== Geranyl pyrophosphate ==

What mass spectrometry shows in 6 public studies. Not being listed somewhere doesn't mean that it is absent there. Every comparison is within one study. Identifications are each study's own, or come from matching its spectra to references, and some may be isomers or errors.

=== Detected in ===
• MIA PaCa-2 cells (Homo sapiens) — 1 study
• A-498 cells (Homo sapiens) — 1 study
• UMRC-2 cells (Homo sapiens) — 1 study
• UMRC-6 cells (Homo sapiens) — 1 study
• hematopoietic stem and progenitor cells (Mus musculus) — 1 study
• liver (Mus musculus) — 1 study
• infected red blood cells (Plasmodium falciparum) — 1 study
• cultured cells (Saccharomyces cerevisiae) — 1 study

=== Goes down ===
• human MiaPaCa-2 pancreatic cancer cells | adaptation to 25 uM cystine for 4 weeks vs control | 1.9-fold (n=3)